Title: glpA (Anaerobic glycerol-3-phosphate dehydrogenase subunit A) in Escherichia coli [P0A9C0]

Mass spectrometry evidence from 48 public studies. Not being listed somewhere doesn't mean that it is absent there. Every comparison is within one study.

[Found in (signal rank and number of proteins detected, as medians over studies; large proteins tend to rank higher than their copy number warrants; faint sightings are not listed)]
• cultured cells (Escherichia coli with Escherichia virus T7) | no. 570 of 2700 (1 study)
• cultured cells | no. 480 of 1900 (37 studies, middle half 240 to 770)
• biofilm | no. 610 of 2100 (2 studies, 300 to 920)
• cultured cells (Escherichia coli with Eggerthella lenta) | no. 500 of 1300 (1 study)
• adhered cells | no. 450 of 1000 (1 study)
• cultured cells (Escherichia coli with Escherichia phage hildybeyeler) | no. 1000 of 2400 (1 study)
• SNU-C5 cells (Homo sapiens with Escherichia coli) | no. 4000 of 9100 (1 study)

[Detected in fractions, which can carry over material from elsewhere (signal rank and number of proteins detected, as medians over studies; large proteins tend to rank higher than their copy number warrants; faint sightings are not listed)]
• cultured cells, membrane vesicles, gradient fraction 8 | no. 150 of 2000 (1 study)
• cultured cells, membrane vesicles | no. 140 of 1500 (1 study)
• cultured cells, membrane vesicles, gradient fraction 10 | no. 140 of 1100 (1 study)
• cultured cells, membrane vesicles, gradient fraction 11 | no. 200 of 1900 (1 study)
• cultured cells, membrane vesicles, gradient fraction 2 | no. 130 of 760 (1 study)
• cultured cells, membrane vesicles, gradient fraction 7 | no. 230 of 2000 (1 study)
• cultured cells, membranes | no. 250 of 2000 (1 study)
• cultured cells, membrane vesicles, gradient fraction 6 | no. 290 of 2000 (1 study)
• cultured cells, Tris-soluble fraction | no. 200 of 830 (1 study)
• cultured cells, insoluble fraction | no. 250 of 1100 (1 study)
• cultured cells, membrane vesicles, gradient fraction 3 | no. 310 of 1600 (1 study)
• cultured cells, membrane vesicles, gradient fraction 5 | no. 350 of 2000 (1 study)
• cultured cells, membrane vesicles, gradient fraction 4 | no. 360 of 2000 (1 study)

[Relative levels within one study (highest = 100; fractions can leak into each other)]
• fractions of cultured cells: membrane vesicles, gradient fraction 8 100, membrane vesicles 94, membrane vesicles, gradient fraction 10 77, membrane vesicles, gradient fraction 11 75, down to membrane vesicles, gradient fraction 5 52

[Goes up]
• Escherichia coli K-12 cultures grown in LB | carbon starvation (4 h in M9 salts without carbon) vs exponential growth in LB | 1.8-fold (n=2)
• Escherichia coli K-12 DH5α cells grown in M9LB medium | early stationary phase vs exponential phase | 2.6-fold (n=3)
• OOPS interphase (protein-RNA adducts) from UV-cross-linked Escherichia coli K-12 DH5α cells grown in M9LB medium | early stationary phase vs exponential phase | 2.2-fold (n=3)
• Escherichia coli K-12 MG1655 cells grown in Gutnick minimal medium and nitrogen-starved for 24 h | hfq deletion vs wild type | 7.2-fold (n=3)
• human SNU-C5 colorectal cancer cells | EPEC-0 infection (2 h) vs uninfected | 6.7-fold (n=2)
• human SNU-C5 colorectal cancer cells | EPEC-1 infection (2 h) vs uninfected | 31-fold (n=2)
• human SNU-C5 colorectal cancer cells | EPEC-2 infection (2 h) vs uninfected | 28-fold (n=2)
• human SNU-C5 colorectal cancer cells | EPEC-1 TirAA infection (2 h) vs uninfected | 39-fold (n=2)

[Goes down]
• Escherichia coli K-12 MG1655 cells | L31 deletion vs wild type | 3.5-fold (n=3)
• Escherichia coli MG1655 cells grown in LB | dnaKJ deletion vs wild type | 2.9-fold (n=2)
• Escherichia coli MG1655 cells grown in LB | dnaKJ and lon deletion vs wild type | 2.3-fold (n=2)
• Escherichia coli BW25113 cultures | ssrA deletion vs wild type, mid-log in LB | 1.5-fold (n=3)
• Escherichia coli BW25113 cultures carrying the pMW118 vector | CP4-57 prophage deletion vs wild type, both with pMW118 vector | 2-fold (n=3)
• Escherichia coli BW25113 cultures carrying the pMW118 vector | ssrA deletion vs wild type, both with pMW118 vector | 1.9-fold (n=3)
• Escherichia coli MG1655 cultures | CP4-57 prophage deletion vs wild type, mid-log in LB | 1.7-fold (n=3)
• Escherichia coli K-12 cells growing in LB | 90 min outgrowth vs stationary phase (0 min) | 3.8-fold (n=2)
• Escherichia coli K-12 DH5α cells grown in M9LB medium | exponential phase vs lag phase | 1.6-fold (n=3)
• Escherichia coli ATCC 25922 cultures in LB medium | recA deletion vs wild type, both treated with ciprofloxacin | 1.6-fold (n=6)
• Escherichia coli BW25113 cells grown anaerobically in LB with nitrate | tusA deletion vs wild type | 1.5-fold (n=3)
• Escherichia coli BW25113 cells grown anaerobically in LB with nitrate | mnmA deletion vs wild type | 1.5-fold (n=3)
• Escherichia coli BW25113 cells grown in Mueller Hinton broth, stationary phase | tolC ybjP double deletion vs wild type, stationary phase | 1.5-fold (n=3)

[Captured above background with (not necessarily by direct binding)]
• anti-FLAG pull-downs from Escherichia coli K12 lysate with TEV elution | RpoB-SPA pull-down vs untagged K12 mock pull-down | 24-fold (n=3, technical repeats)